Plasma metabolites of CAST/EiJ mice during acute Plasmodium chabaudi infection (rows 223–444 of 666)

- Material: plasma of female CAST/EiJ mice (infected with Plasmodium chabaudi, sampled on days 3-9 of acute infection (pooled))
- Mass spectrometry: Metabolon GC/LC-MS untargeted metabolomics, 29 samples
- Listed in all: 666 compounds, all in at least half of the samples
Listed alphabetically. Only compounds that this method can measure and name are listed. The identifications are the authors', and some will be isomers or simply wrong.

- Deoxycholic acid
- DG 14:0_18:1 or DG 16:0_16:1 (tentative)
- DG 16:0_18:1 (tentative)
- DG 16:0_18:2 (tentative)
- DG 16:0_18:3 (tentative)
- DG 16:0_20:4 (tentative)
- DG 16:1_18:2 (tentative)
- DG 16:1_18:2 or DG 16:0_18:3 (tentative)
- DG 16:1_20:4 (tentative)
- DG 18:0/20:4 (tentative)
- DG 18:0_18:2 (tentative)
- DG 18:1_18:1 (tentative)
- DG 18:1_18:2
- DG 18:1_20:4 (tentative)
- DG 18:2_18:2 (tentative)
- DG 18:2_18:3 (tentative)
- DG 18:2_20:4 (tentative)
- DG 18:2_22:6 (tentative)
- DHA
- Dihydrobiopterin
- Dihydrocaffeic acid sulfate
- Dihydroferulic acid sulfate
- Dihydroorotic acid
- Dihydrothymine
- Dimethyl sulfone
- Dimethylglycine
- Docosanedioic acid
- Dodecanedioic acid
- Ectoine
- Eicosanedioic acid
- EPA
- Equol glucuronide
- Equol sulfate
- Ergothioneine
- Erythritol
- Erythronic acid (tentative)
- Ethyl glucuronide
- Ethylmalonic acid
- FA 10:0
- FA 10:1 (tentative)
- FA 11:1
- FA 12:0
- FA 12:1
- FA 12:2 (tentative)
- FA 14:1
- FA 14:2 (tentative)
- FA 16:1;DC (tentative)
- FA 16:2
- FA 17:0
- FA 17:1
- FA 18:3
- FA 19:0
- FA 19:1
- FA 20:0
- FA 20:1
- FA 20:2
- FA 20:3
- FA 22:1
- FA 22:2
- FA 22:3
- FA 22:4
- FA 22:5
- FA 24:6
- FA 6:0
- FA 7:1;DC (tentative)
- FA 8:0
- FAD
- Ferulic acid
- Ferulic acid 4-sulfate
- Formiminoglutamic acid
- Fructose
- Fumaric acid
- Galactonic acid
- gamma-Glutamyl-epsilon-lysine
- gamma-Glutamylcitrulline (tentative)
- gamma-Glutamylglutamic acid
- gamma-Glutamylglutamine
- gamma-Glutamylglycine
- gamma-Glutamylhistidine
- gamma-Glutamylisoleucine (tentative)
- gamma-Glutamylleucine
- gamma-Glutamyllysine
- gamma-Glutamylmethionine
- gamma-Glutamylphenylalanine
- gamma-Glutamylthreonine
- gamma-Glutamyltryptophan
- gamma-Glutamyltyrosine
- gamma-Glutamylvaline
- gamma-Tocopherol or beta-Tocopherol
- Genistein
- Genistein glucuronide (tentative)
- Genistein sulfate (tentative)
- Gentisic acid
- Gluconic acid
- Glucose
- Glucuronic acid
- Glutamic acid
- Glutamine
- Glutaric acid
- Glutathione disulfide
- Glyceric acid
- Glycerol
- Glycerol 3-phosphate
- Glycerophosphocholine
- Glycerophosphoethanolamine
- Glycerophosphoglycerol
- Glycine
- Glycitein sulfate
- Glycolic acid
- Guaiacol sulfate
- Guanidoacetic acid
- Gulonic acid (tentative)
- Heme
- Hercynine (tentative)
- Hexadecanedioic acid
- Hexanoylglycine
- HexCer 18:1;O2/16:0
- HexCer 18:1;O2/18:0
- HexCer 18:1;O2/24:1 (tentative)
- HexCer 38:1;O2 (tentative)
- HexCer 41:2;O2 (tentative)
- Hippuric acid
- Histamine
- Histidine
- Homoarginine
- Homocitrulline
- Homostachydrine (tentative)
- Homovanillic acid sulfate
- Hydantoin-5-propionic acid
- Hypotaurine
- Imidazoleacetic acid
- Imidazolelactic acid
- Imidazolepropionic acid
- Iminodiacetic acid
- Indole-3-carboxaldehyde
- Indole-3-carboxylic acid
- Indoleacetic acid
- Indoleacetylcarnitine (tentative)
- Indoleacetylglycine
- Indoleacrylic acid
- Indolelactic acid
- Indolepropionic acid
- Indolepropionylglycine
- Indoxyl sulfate
- Inosine
- Isocaproylglycine
- Isocitric lactone
- Isoleucine
- Isovaleric acid
- Isovalerylglycine
- Itaconic acid
- Kynurenic acid
- Kynurenine
- LacCer 18:1;O2/16:0
- Lactic acid
- Leucine
- Linoleic acid
- Linoleoyl ethanolamide
- LPC 16:0
- LPC 16:0 (tentative)
- LPC 16:1 (tentative)
- LPC 18:0
- LPC 18:1
- LPC 18:2
- LPC 18:3 (tentative)
- LPC 20:4 (tentative)
- LPC 24:0
- LPC P-16:0 (tentative)
- LPE 16:0
- LPE 18:0
- LPE 18:0 (tentative)
- LPE 18:1
- LPE 18:2 (tentative)
- LPE 20:4 (tentative)
- LPE P-16:0 (tentative)
- LPE P-18:0 (tentative)
- LPE P-18:1 (tentative)
- LPG 16:0 (tentative)
- LPG 18:2 (tentative)
- LPI 16:0
- LPI 18:0
- LPI 18:2 (tentative)
- LPI 20:4 (tentative)
- Lysine
- Malic acid
- Malonic acid
- Mannitol or Sorbitol
- Mannose
- Methionine
- Methionine sulfone
- Methionine sulfoxide
- Methyl glucopyranoside
- Methyl indole-3-acetate
- Methylsuccinic acid
- MG 14:0
- MG 16:0
- MG 16:1 (tentative)
- MG 17:1 (tentative)
- MG 18:1
- MG 18:2
- MG 18:3
- MG 20:2
- MG 20:2 (tentative)
- MG 20:3
- MG 20:4
- MG 22:6
- MG 22:6 (tentative)
- myo-Inositol
- Myristic acid
- N,N,N-Trimethyl-5-aminovaleric acid
- N,N,N-Trimethyl-alanylproline betaine
- N-Acetyl-1-methylhistidine (tentative)
- N-Acetyl-2-aminooctanoic acid (tentative)
- N-Acetyl-3-methylhistidine (tentative)
- N-Acetyl-beta-alanine
- N-Acetylalanine
- N-Acetylarginine
- N-Acetylasparagine
- N-Acetylaspartic acid
- N-Acetylaspartylglutamic acid
- N-Acetylcitrulline
- N-Acetylglutamic acid